## LAMTOR1-targeted versus cytosolic APEX2 proximity labeling in human HEK293T cells

LAMTOR1 is the lipid-anchored subunit of the Ragulator complex, which holds the Rag GTPases and the mTORC1 nutrient-signalling machinery on the cytosolic face of late endosomes and lysosomes. Cells expressing LAMTOR1 fused to the peroxidase APEX2 were pulsed with biotin-phenol and hydrogen peroxide to biotinylate nearby proteins, which were then enriched on streptavidin. A cytosolic APEX2 with a nuclear export signal served as the background reference.

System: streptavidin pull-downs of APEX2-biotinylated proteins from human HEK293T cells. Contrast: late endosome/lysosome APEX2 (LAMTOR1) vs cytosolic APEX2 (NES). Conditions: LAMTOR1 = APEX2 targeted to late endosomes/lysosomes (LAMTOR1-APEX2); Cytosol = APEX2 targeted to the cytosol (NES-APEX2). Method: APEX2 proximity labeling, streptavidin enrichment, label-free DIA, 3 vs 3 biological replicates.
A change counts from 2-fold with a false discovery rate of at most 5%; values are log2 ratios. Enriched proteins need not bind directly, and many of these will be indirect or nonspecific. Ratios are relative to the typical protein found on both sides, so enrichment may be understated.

Of 5509 proteins compared, 264 were enriched.

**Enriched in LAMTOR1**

| gene name | accession | name | log2 ratio | q |
| --- | --- | --- | --- | --- |
| LAMTOR1 | Q6IAA8 | Ragulator complex protein LAMTOR1 | +7.7 | 7e-06 |
| ROR1 | Q01973 | Inactive tyrosine-protein kinase transmembrane receptor ROR1 | +5.4 | 0.0002 |
| SIDT2 | Q8NBJ9 | SID1 transmembrane family member 2 | +5.3 | 0.003 |
| BRI3 | O95415 | Membrane protein BRI3 | +5.2 | 0.002 |
| TSPAN3 | O60637 | Tetraspanin-3 | +4.9 | 3e-05 |
| LAMTOR5 | O43504 | Ragulator complex protein LAMTOR5 | +4.8 | 1e-05 |
| LAMP1 | P11279 | Lysosome-associated membrane glycoprotein 1 | +4.7 | 7e-05 |
| CLCN3 | P51790 | H(+)/Cl(-) exchange transporter 3 | +4.5 | 7e-05 |
| PIP4P1 | Q86T03 | Type 1 phosphatidylinositol 4,5-bisphosphate 4-phosphatase | +4.5 | 4e-05 |
| LAMTOR2 | Q9Y2Q5 | Ragulator complex protein LAMTOR2 | +4.5 | 7e-06 |
| LAMTOR3 | Q9UHA4 | Ragulator complex protein LAMTOR3 | +4.5 | 7e-05 |
| SLC12A9 | Q9BXP2 | Solute carrier family 12 member 9 | +4.2 | 0.008 |
| LRP2 | P98164 | Low-density lipoprotein receptor-related protein 2 | +4.2 | 0.003 |
| STX8 | Q9UNK0 | Syntaxin-8 | +4.1 | 7e-05 |
| RUBCN | Q92622 | Run domain Beclin-1-interacting and cysteine-rich domain-containing protein | +4.0 | 0.01 |
| TMEM192 | Q8IY95 | Transmembrane protein 192 | +4.0 | 7e-06 |
| TMEM106B | Q9NUM4 | Transmembrane protein 106B | +3.9 | 4e-05 |
| CLCN5 | P51795 | H(+)/Cl(-) exchange transporter 5 | +3.9 | 0.004 |
| VTI1B | Q9UEU0 | Vesicle transport through interaction with t-SNAREs homolog 1B | +3.9 | 0.0001 |
| ZFYVE26 | Q68DK2 | Zinc finger FYVE domain-containing protein 26 | +3.8 | 0.03 |
| ABHD17B | Q5VST6 | Alpha/beta hydrolase domain-containing protein 17B | +3.8 | 0.001 |
| RRAGC | Q9HB90 | Ras-related GTP-binding protein C | +3.7 | 7e-06 |
| SCARB1 | Q8WTV0 | Scavenger receptor class B member 1 | +3.6 | 5e-05 |
| ARL8A | Q96BM9 | ADP-ribosylation factor-like protein 8A | +3.6 | 0.0002 |
| DNAJC5 | Q9H3Z4 | DnaJ homolog subfamily C member 5 | +3.6 | 0.0003 |
| AMOT | Q4VCS5 | Angiomotin | +3.5 | 4e-05 |
| APP | P05067 | Amyloid-beta precursor protein | +3.5 | 0.02 |
| DEPDC5 | O75140 | GATOR1 complex protein DEPDC5 | +3.4 | 0.04 |
| FNIP2 | Q9P278 | Folliculin-interacting protein 2 | +3.4 | 0.01 |
| STX6 | O43752 | Syntaxin-6 | +3.4 | 0.01 |
| ARFGEF3 | Q5TH69 | Brefeldin A-inhibited guanine nucleotide-exchange protein 3 | +3.4 | 0.002 |
| NPC1 | O15118 | NPC intracellular cholesterol transporter 1 | +3.4 | 0.0001 |
| CNTROB | Q8N137 | Centrobin | +3.3 | 0.001 |
| RRAGA | Q7L523 | Ras-related GTP-binding protein A | +3.3 | 7e-06 |
| FYCO1 | Q9BQS8 | FYVE and coiled-coil domain-containing protein 1 | +3.3 | 1e-05 |
| STK11IP | Q8N1F8 | Serine/threonine-protein kinase 11-interacting protein | +3.2 | 0.001 |
| ZDHHC20 | Q5W0Z9 | Palmitoyltransferase ZDHHC20 | +3.2 | 0.04 |
| FAM219A | Q8IW50 | Protein FAM219A | +3.2 | 0.003 |
| WDR45B | Q5MNZ6 | WD repeat domain phosphoinositide-interacting protein 3 | +3.2 | 0.007 |
| AKR7A2 | O43488 | Aflatoxin B1 aldehyde reductase member 2 | +3.1 | 0.003 |
| NCSTN | Q92542 | Nicastrin | +3.1 | 0.001 |
| STARD3NL | O95772 | STARD3 N-terminal-like protein | +3.1 | 0.002 |
| SNX3 | O60493 | Sorting nexin-3 | +3.1 | 0.0002 |
| ECE1 | P42892 | Endothelin-converting enzyme 1 | +3.1 | 0.002 |
| SNX12 | Q9UMY4 | Sorting nexin-12 | +3.1 | 7e-05 |
| AMOTL1 | Q8IY63 | Angiomotin-like protein 1 | +3.0 | 0.0002 |
| RAB7A | P51149 | Ras-related protein Rab-7a | +3.0 | 1e-05 |
| VAMP2 | P63027 | Vesicle-associated membrane protein 2 | +3.0 | 0.02 |
| PI4K2A | Q9BTU6 | Phosphatidylinositol 4-kinase type 2-alpha | +3.0 | 4e-05 |
| STX7 | O15400 | Syntaxin-7 | +2.9 | 4e-05 |
| BORCS5 | Q969J3 | BLOC-1-related complex subunit 5 | +2.9 | 0.01 |
| PSEN1 | P49768 | Presenilin-1 | +2.9 | 7e-05 |
| COMMD10 | Q9Y6G5 | COMM domain-containing protein 10 | +2.9 | 0.02 |
| KXD1 | Q9BQD3 | KxDL motif-containing protein 1 | +2.9 | 0.006 |
| STX12 | Q86Y82 | Syntaxin-12 | +2.9 | 1e-05 |
| PSEN2 | P49810 | Presenilin-2 | +2.9 | 0.0006 |
| GDAP2 | Q9NXN4 | Ganglioside-induced differentiation-associated protein 2 | +2.8 | 0.0002 |
| IREB2 | P48200 | Iron-responsive element-binding protein 2 | +2.8 | 0.04 |
| BORCS7 | Q96B45 | BLOC-1-related complex subunit 7 | +2.8 | 0.0002 |
| CDC14A | Q9UNH5 | Dual specificity protein phosphatase CDC14A | +2.8 | 0.0008 |
| TMEM132A | Q24JP5 | Transmembrane protein 132A | +2.8 | 0.03 |
| APLP2 | Q06481 | Amyloid beta precursor like protein 2 | +2.8 | 0.0009 |
| TGOLN2 | O43493 | Trans-Golgi network integral membrane protein 2 | +2.7 | 0.01 |
| CEP63 | Q96MT8 | Centrosomal protein of 63 kDa | +2.7 | 0.01 |
| RAP2B | P61225 | Ras-related protein Rap-2b | +2.7 | 0.02 |
| VPS41 | P49754 | Vacuolar protein sorting-associated protein 41 homolog | +2.7 | 0.003 |
| STX10 | O60499 | Syntaxin-10 | +2.7 | 0.001 |
| SKA1 | Q96BD8 | SKA complex subunit 1 | +2.7 | 0.002 |
| SYNGR1 | O43759 | Synaptogyrin-1 | +2.6 | 0.0002 |
| FBXO17 | Q96EF6 | F-box only protein 17 | +2.6 | 0.04 |
| LYSMD1 | Q96S90 | LysM and putative peptidoglycan-binding domain-containing protein 1 | +2.6 | 0.0009 |
| STXBP5 | Q5T5C0 | Syntaxin-binding protein 5 | +2.6 | 0.03 |
| VTI1A | Q96AJ9 | Vesicle transport through interaction with t-SNAREs homolog 1A | +2.6 | 7e-05 |
| ATP6V0A1 | Q93050 | V-type proton ATPase 116 kDa subunit a 1 | +2.6 | 0.002 |
| KIAA1217 | Q5T5P2 | Sickle tail protein homolog | +2.5 | 0.03 |
| FBF1 | Q8TES7 | Fas-binding factor 1 | +2.4 | 0.008 |
| AHR | P35869 | Aryl hydrocarbon receptor | +2.4 | 0.02 |
| PTPRU | Q92729 | Receptor-type tyrosine-protein phosphatase U | +2.4 | 0.02 |
| STXBP1 | P61764 | Syntaxin-binding protein 1 | +2.3 | 0.0001 |
| CCSER1 | Q9C0I3 | Serine-rich coiled-coil domain-containing protein 1 | +2.3 | 0.02 |
| RHOA | P61586 | Transforming protein RhoA | +2.3 | 7e-05 |
| SORT1 | Q99523 | Sortilin | +2.3 | 0.02 |
| SLC6A15 | Q9H2J7 | Sodium-dependent neutral amino acid transporter B(0)AT2 | +2.3 | 0.0002 |
| ARL8B | Q9NVJ2 | ADP-ribosylation factor-like protein 8B | +2.3 | 0.02 |
| VAMP7 | P51809 | Vesicle-associated membrane protein 7 | +2.3 | 4e-05 |
| OSBPL1A | Q9BXW6 | Oxysterol-binding protein-related protein 1 | +2.2 | 0.001 |
| RAB2B | Q8WUD1 | Ras-related protein Rab-2B | +2.2 | 0.001 |
| VAMP3 | Q15836 | Vesicle-associated membrane protein 3 | +2.2 | 0.001 |
| LAMTOR4 | Q0VGL1 | Ragulator complex protein LAMTOR4 | +2.2 | 0.002 |
| NAPG | Q99747 | Gamma-soluble NSF attachment protein | +2.2 | 0.01 |
| ATP13A2 | Q9NQ11 | Polyamine-transporting ATPase 13A2 | +2.2 | 0.03 |
| SPG21 | Q9NZD8 | Maspardin | +2.1 | 0.02 |
| COMMD5 | Q9GZQ3 | COMM domain-containing protein 5 | +2.1 | 0.03 |
| PACC1 | Q9H813 | Proton-activated chloride channel | +2.1 | 0.01 |
| ZNF106 | Q9H2Y7 | Zinc finger protein 106 | +2.1 | 0.004 |
| FERRY3 | Q9NQ89 | Ferry endosomal RAB5 effector complex subunit 3 | +2.1 | 0.04 |
| KRT8 | P05787 | Keratin, type II cytoskeletal 8 | +2.0 | 0.007 |
| TOM1L2 | Q6ZVM7 | TOM1-like protein 2 | +2.0 | 0.002 |
| EHD3 | Q9NZN3 | EH domain-containing protein 3 | +2.0 | 0.0001 |
| SNX11 | Q9Y5W9 | Sorting nexin-11 | +2.0 | 0.02 |
| AGTRAP | Q6RW13 | Type-1 angiotensin II receptor-associated protein | +2.0 | 0.0002 |
| RAB2A | P61019 | Ras-related protein Rab-2A | +2.0 | 0.01 |
| MED23 | Q9ULK4 | Mediator of RNA polymerase II transcription subunit 23 | +2.0 | 0.0009 |
| ERICH5 | Q6P6B1 | Glutamate-rich protein 5 | +1.9 | 0.02 |
| SMCR8 | Q8TEV9 | Guanine nucleotide exchange protein SMCR8 | +1.9 | 0.0001 |
| M6PR | P20645 | Cation-dependent mannose-6-phosphate receptor | +1.9 | 0.01 |
| TMEM30A | Q9NV96 | Cell cycle control protein 50A | +1.9 | 0.004 |
| SCAMP1 | O15126 | Secretory carrier-associated membrane protein 1 | +1.9 | 0.0003 |
| SNAP29 | O95721 | Synaptosomal-associated protein 29 | +1.9 | 0.0001 |
| MINDY2 | Q8NBR6 | Ubiquitin carboxyl-terminal hydrolase MINDY-2 | +1.9 | 0.05 |
| NDFIP2 | Q9NV92 | NEDD4 family-interacting protein 2 | +1.8 | 0.003 |
| SYNGR2 | O43760 | Synaptogyrin-2 | +1.8 | 0.0003 |
| SCAMP3 | O14828 | Secretory carrier-associated membrane protein 3 | +1.8 | 0.0002 |
| NISCH | Q9Y2I1 | Nischarin | +1.8 | 0.0007 |
| RAB9A | P51151 | Ras-related protein Rab-9A | +1.8 | 0.0001 |
| SLC35F6 | Q8N357 | Solute carrier family 35 member F6 | +1.8 | 0.003 |
| POLA1 | P09884 | DNA polymerase alpha catalytic subunit | +1.8 | 0.0002 |
| VPS11 | Q9H270 | Vacuolar protein sorting-associated protein 11 homolog | +1.8 | 0.0009 |
| SZT2 | Q5T011 | KICSTOR complex protein SZT2 | +1.8 | 0.03 |
| C9orf72 | Q96LT7 | Guanine nucleotide exchange factor C9orf72 | +1.8 | 0.001 |
| EHD1 | Q9H4M9 | EH domain-containing protein 1 | +1.8 | 0.0002 |
| LMBRD2 | Q68DH5 | G-protein coupled receptor-associated protein LMBRD2 | +1.8 | 0.005 |
| MFAP3 | P55082 | Microfibril-associated glycoprotein 3 | +1.8 | 0.05 |
| ARL13B | Q3SXY8 | ADP-ribosylation factor-like protein 13B | +1.8 | 0.0008 |
| TFRC | P02786 | Transferrin receptor protein 1 | +1.8 | 0.0009 |
| UNC5B | Q8IZJ1 | Netrin receptor UNC5B | +1.8 | 0.01 |
| RAB14 | P61106 | Ras-related protein Rab-14 | +1.8 | 0.0005 |
| TPCN1 | Q9ULQ1 | Two pore channel protein 1 | +1.8 | 0.02 |
| ZNRF2 | Q8NHG8 | E3 ubiquitin-protein ligase ZNRF2 | +1.8 | 0.03 |
| CLCN7 | P51798 | H(+)/Cl(-) exchange transporter 7 | +1.7 | 0.02 |
| ATP6V0A2 | Q9Y487 | V-type proton ATPase 116 kDa subunit a 2 | +1.7 | 0.007 |
| VPS18 | Q9P253 | Vacuolar protein sorting-associated protein 18 homolog | +1.7 | 8e-05 |
| CPD | O75976 | Carboxypeptidase D | +1.7 | 0.002 |
| VPS29 | Q9UBQ0 | Vacuolar protein sorting-associated protein 29 | +1.7 | 0.02 |
| MIOS | Q9NXC5 | GATOR2 complex protein MIOS | +1.7 | 0.0002 |
| TOM1 | O60784 | Target of Myb1 membrane trafficking protein | +1.7 | 0.0004 |
| AP1AR | Q63HQ0 | AP-1 complex-associated regulatory protein | +1.7 | 0.003 |
| RDH14 | Q9HBH5 | Retinol dehydrogenase 14 | +1.7 | 0.007 |
| TMEM181 | Q9P2C4 | Transmembrane protein 181 | +1.6 | 0.02 |
| SNX16 | P57768 | Sorting nexin-16 | +1.6 | 0.02 |
| GGA3 | Q9NZ52 | ADP-ribosylation factor-binding protein GGA3 | +1.6 | 0.03 |
| VPS39 | Q96JC1 | Vam6/Vps39-like protein | +1.6 | 0.0009 |
| PFDN1 | O60925 | Prefoldin subunit 1 | +1.6 | 0.02 |
| TOLLIP | Q9H0E2 | Toll-interacting protein | +1.6 | 0.0003 |
| PTPN23 | Q9H3S7 | Tyrosine-protein phosphatase non-receptor type 23 | +1.6 | 0.0004 |
| FASTKD3 | Q14CZ7 | FAST kinase domain-containing protein 3, mitochondrial | +1.6 | 0.05 |
| SLC9A6 | Q92581 | Sodium/hydrogen exchanger 6 | +1.6 | 0.01 |
| RHOB | P62745 | Rho-related GTP-binding protein RhoB | +1.6 | 0.04 |
| CEP120 | Q8N960 | Centrosomal protein of 120 kDa | +1.6 | 0.01 |
| ATP11C | Q8NB49 | Phospholipid-transporting ATPase IG | +1.6 | 0.004 |
| RUFY2 | Q8WXA3 | RUN and FYVE domain-containing protein 2 | +1.6 | 0.003 |
| INTS14 | Q96SY0 | Integrator complex subunit 14 | +1.5 | 0.03 |
| STAM | Q92783 | Signal transducing adapter molecule 1 | +1.5 | 0.0008 |
| RAB39B | Q96DA2 | Ras-related protein Rab-39B | +1.5 | 0.02 |
| FLOT2 | Q14254 | Flotillin-2 | +1.5 | 0.004 |
| MLST8 | Q9BVC4 | Target of rapamycin complex subunit LST8 | +1.5 | 0.05 |
| ATP7B | P35670 | Copper-transporting ATPase 2 | +1.5 | 0.002 |
| KIF16B | Q96L93 | Kinesin-like protein KIF16B | +1.5 | 0.03 |
| PLEKHM2 | Q8IWE5 | Pleckstrin homology domain-containing family M member 2 | +1.5 | 0.001 |
| FGD4 | Q96M96 | FYVE, RhoGEF and PH domain-containing protein 4 | +1.5 | 0.02 |
| ATP6V1B2 | P21281 | V-type proton ATPase subunit B, brain isoform | +1.5 | 0.0004 |
| VPS16 | Q9H269 | Vacuolar protein sorting-associated protein 16 homolog | +1.5 | 0.0002 |
| WASHC2A | Q641Q2 | WASH complex subunit 2A | +1.5 | 0.0002 |
| BORCS6 | Q96GS4 | BLOC-1-related complex subunit 6 | +1.5 | 0.001 |
| RAB35 | Q15286 | Ras-related protein Rab-35 | +1.5 | 0.001 |
| SLC38A2 | Q96QD8 | Sodium-coupled neutral amino acid symporter 2 | +1.5 | 0.003 |
| EEA1 | Q15075 | Early endosome antigen 1 | +1.5 | 0.0002 |
| LRRC57 | Q8N9N7 | Leucine-rich repeat-containing protein 57 | +1.5 | 0.02 |
| BLOC1S2 | Q6QNY1 | Biogenesis of lysosome-related organelles complex 1 subunit 2 | +1.5 | 0.0008 |
| PTPRJ | Q12913 | Receptor-type tyrosine-protein phosphatase eta | +1.5 | 0.03 |
| KRT18 | P05783 | Keratin, type I cytoskeletal 18 | +1.4 | 0.03 |
| RPS6KC1 | Q96S38 | Ribosomal protein S6 kinase delta-1 | +1.4 | 0.002 |
| BECN1 | Q14457 | Beclin-1 | +1.4 | 0.004 |
| LNPEP | Q9UIQ6 | Leucyl-cystinyl aminopeptidase | +1.4 | 0.01 |
| TBC1D31 | Q96DN5 | TBC1 domain family member 31 | +1.4 | 0.05 |
| SNX29 | Q8TEQ0 | Sorting nexin-29 | +1.4 | 0.003 |
| PAG1 | Q9NWQ8 | Phosphoprotein associated with glycosphingolipid-enriched microdomains 1 | +1.4 | 0.001 |
| RAB3B | P20337 | Ras-related protein Rab-3B | +1.4 | 0.0009 |
| TBC1D5 | Q92609 | TBC1 domain family member 5 | +1.4 | 0.0007 |
| GOSR1 | O95249 | Golgi SNAP receptor complex member 1 | +1.4 | 0.01 |
| UVRAG | Q9P2Y5 | UV radiation resistance-associated gene protein | +1.4 | 0.002 |
| HGS | O14964 | Hepatocyte growth factor-regulated tyrosine kinase substrate | +1.4 | 0.001 |
| SNAPIN | O95295 | SNARE-associated protein Snapin | +1.4 | 0.002 |
| PLSCR1 | O15162 | Phospholipid scramblase 1 | +1.3 | 0.003 |
| MTOR | P42345 | Serine/threonine-protein kinase mTOR | +1.3 | 0.002 |
| STAM2 | O75886 | Signal transducing adapter molecule 2 | +1.3 | 0.001 |
| FKBP15 | Q5T1M5 | FK506-binding protein 15 | +1.3 | 0.001 |
| DSC2 | Q02487 | Desmocollin-2 | +1.3 | 0.002 |
| CDC42BPB | Q9Y5S2 | Serine/threonine-protein kinase MRCK beta | +1.3 | 0.01 |
| WDR59 | Q6PJI9 | GATOR2 complex protein WDR59 | +1.3 | 0.004 |
| CYSTM1 | Q9H1C7 | Cysteine-rich and transmembrane domain-containing protein 1 | +1.3 | 0.02 |
| EHD4 | Q9H223 | EH domain-containing protein 4 | +1.3 | 0.002 |
| RALA | P11233 | Ras-related protein Ral-A | +1.3 | 0.001 |
| MEAK7 | Q6P9B6 | MTOR-associated protein MEAK7 | +1.3 | 0.007 |
| ATP6V1E1 | P36543 | V-type proton ATPase subunit E 1 | +1.3 | 0.001 |
| RHOG | P84095 | Rho-related GTP-binding protein RhoG | +1.3 | 0.002 |
| NEO1 | Q92859 | Neogenin | +1.3 | 0.03 |
| AMOTL2 | Q9Y2J4 | Angiomotin-like protein 2 | +1.3 | 0.02 |
| ZFYVE9 | O95405 | Zinc finger FYVE domain-containing protein 9 | +1.3 | 0.004 |
| KIF1B | O60333 | Kinesin-like protein KIF1B | +1.3 | 0.004 |
| MVB12B | Q9H7P6 | Multivesicular body subunit 12B | +1.2 | 0.004 |
| GLA | P06280 | Alpha-galactosidase A | +1.2 | 0.03 |
| WDR41 | Q9HAD4 | WD repeat-containing protein 41 | +1.2 | 0.003 |
| UMAD1 | C9J7I0 | UBAP1-MVB12-associated (UMA)-domain containing protein 1 | +1.2 | 0.006 |
| VPS35 | Q96QK1 | Vacuolar protein sorting-associated protein 35 | +1.2 | 0.001 |
| CLINT1 | Q14677 | Clathrin interactor 1 | +1.2 | 0.0008 |
| SACM1L | Q9NTJ5 | Phosphatidylinositol-3-phosphatase SAC1 | +1.2 | 0.004 |
| FLOT1 | O75955 | Flotillin-1 | +1.2 | 0.005 |
| HLA-A | P04439 | HLA class I histocompatibility antigen, A alpha chain | +1.2 | 0.02 |
| CEP57 | Q86XR8 | Centrosomal protein of 57 kDa | +1.2 | 0.03 |
| ANKRD27 | Q96NW4 | Ankyrin repeat domain-containing protein 27 | +1.2 | 0.02 |
| RAB10 | P61026 | Ras-related protein Rab-10 | +1.2 | 0.002 |
| RAB11A/RAB11B | P62491 | Ras-related protein Rab-11A | +1.2 | 0.0009 |
| ATG4C | Q96DT6 | Cysteine protease ATG4C | +1.2 | 0.04 |
| VPS8 | Q8N3P4 | Vacuolar protein sorting-associated protein 8 homolog | +1.2 | 0.03 |
| SYP | P08247 | Synaptophysin | +1.2 | 0.005 |
| ZFPL1 | O95159 | Zinc finger protein-like 1 | +1.2 | 0.04 |
| WDR81 | Q562E7 | WD repeat-containing protein 81 | +1.2 | 0.0006 |
| PCDH10 | Q9P2E7 | Protocadherin-10 | +1.2 | 0.03 |
| PDZD8 | Q8NEN9 | PDZ domain-containing protein 8 | +1.2 | 0.01 |
| TMX1 | Q9H3N1 | Thioredoxin-related transmembrane protein 1 | +1.2 | 0.004 |
| DENND11 | A4D1U4 | DENN domain-containing protein 11 | +1.2 | 0.04 |
| ADGRL2 | O95490 | Adhesion G protein-coupled receptor L2 | +1.2 | 0.01 |
| MOSPD2 | Q8NHP6 | Motile sperm domain-containing protein 2 | +1.2 | 0.03 |
| NCS1 | P62166 | Neuronal calcium sensor 1 | +1.2 | 0.03 |
| DAXX | Q9UER7 | Death domain-associated protein 6 | +1.1 | 0.04 |
| RAB5B | P61020 | Ras-related protein Rab-5B | +1.1 | 0.002 |
| CNK3/IPCEF1/CNKSR3 | G9CGD6 | CNK3/IPCEF1 fusion protein | +1.1 | 0.04 |
| ABCC5 | O15440 | ATP-binding cassette sub-family C member 5 | +1.1 | 0.03 |
| SEH1L | Q96EE3 | Nucleoporin SEH1 | +1.1 | 0.005 |
| GCC1 | Q96CN9 | GRIP and coiled-coil domain-containing protein 1 | +1.1 | 0.02 |
| LMAN2 | Q12907 | Vesicular integral-membrane protein VIP36 | +1.1 | 0.01 |
| FYN | P06241 | Tyrosine-protein kinase Fyn | +1.1 | 0.03 |
| VPS37C | A5D8V6 | Vacuolar protein sorting-associated protein 37C | +1.1 | 0.002 |
| LRATD2 | Q96KN1 | Protein LRATD2 | +1.1 | 0.003 |
| NEDD4 | P46934 | E3 ubiquitin-protein ligase NEDD4 | +1.1 | 0.01 |
| CHMP4B | Q9H444 | Charged multivesicular body protein 4b | +1.1 | 0.03 |
| PTPRK | Q15262 | Receptor-type tyrosine-protein phosphatase kappa | +1.1 | 0.01 |
| WDR91 | A4D1P6 | WD repeat-containing protein 91 | +1.1 | 0.002 |
| ACSL4 | O60488 | Long-chain-fatty-acid--CoA ligase 4 | +1.1 | 0.03 |
| YKT6 | O15498 | Synaptobrevin homolog YKT6 | +1.1 | 0.02 |
| CCDC22 | O60826 | Coiled-coil domain-containing protein 22 | +1.1 | 0.02 |
| RALB | P11234 | Ras-related protein Ral-B | +1.1 | 0.004 |
| AFG2B | Q9BVQ7 | ATPase family gene 2 protein homolog B | +1.1 | 0.03 |
| CCDC93 | Q567U6 | Coiled-coil domain-containing protein 93 | +1.1 | 0.02 |
| DLG3 | Q92796 | Disks large homolog 3 | +1.1 | 0.05 |
| OSBPL9 | Q96SU4 | Oxysterol-binding protein-related protein 9 | +1.1 | 0.005 |
| NEDD4L | Q96PU5 | E3 ubiquitin-protein ligase NEDD4-like | +1.0 | 0.002 |
| ATP6V1G1 | O75348 | V-type proton ATPase subunit G 1 | +1.0 | 0.003 |
| SLC7A1 | P30825 | High affinity cationic amino acid transporter 1 | +1.0 | 0.03 |
| SMAD5 | Q99717 | Mothers against decapentaplegic homolog 5 | +1.0 | 0.004 |
| RAB34 | Q9BZG1 | Ras-related protein Rab-34 | +1.0 | 0.05 |
| RAB8A | P61006 | Ras-related protein Rab-8A | +1.0 | 0.04 |
| SLC38A9 | Q8NBW4 | Neutral amino acid transporter 9 | +1.0 | 0.007 |
| RAP2A | P10114 | Ras-related protein Rap-2a | +1.0 | 0.002 |
| VPS26B | Q4G0F5 | Vacuolar protein sorting-associated protein 26B | +1.0 | 0.003 |
| DAGLB | Q8NCG7 | Diacylglycerol lipase-beta | +1.0 | 0.02 |
| TAGLN2 | P37802 | Transgelin-2 | +1.0 | 0.004 |

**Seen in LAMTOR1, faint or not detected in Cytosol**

| gene name | accession | description | replicates detected |
| --- | --- | --- | --- |
| ABCB6 | Q9NP58 | ATP-binding cassette sub-family B member 6 | 3/3 |
| SLC11A2 | P49281 | Natural resistance-associated macrophage protein 2 | 3/3 |
| TMEM63A | O94886 | Mechanosensitive cation channel TMEM63A | 3/3 |
| LAMP2 | P13473 | Lysosome-associated membrane glycoprotein 2 | 3/3 |
| SLC29A3 | Q9BZD2 | Equilibrative nucleoside transporter 3 | 3/3 |
| FAM83B | Q5T0W9 | Protein FAM83B | 3/3 |

Partners of the bait stand out: the other Ragulator subunits LAMTOR2, LAMTOR3 and LAMTOR5, the Rag GTPase RRAGC and the GATOR1 subunit DEPDC5. They appear alongside lysosomal membrane proteins such as LAMP1, LAMP2, TMEM192, SLC11A2 and ARL8A/B. LAMTOR1 itself is largely the overexpressed fusion bait.